## Os01g0916600 – Os01g0916600 protein, Oryza sativa

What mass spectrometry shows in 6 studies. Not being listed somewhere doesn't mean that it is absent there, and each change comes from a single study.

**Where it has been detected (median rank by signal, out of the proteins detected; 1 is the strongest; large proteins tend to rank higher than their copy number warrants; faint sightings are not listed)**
  cultured cells	rank 330 of 1900 (1 study)
  shoot	rank 760 of 4300 (1 study)
  shoot (Oryza sativa with Rhizoctonia solani)	rank 800 of 4300 (1 study)
  seedling	rank 1400 of 4200 (1 study)
  leaf	rank 2200 of 7800 (3 studies, 1800 to 2600)
  seed	rank 2300 of 6000 (1 study)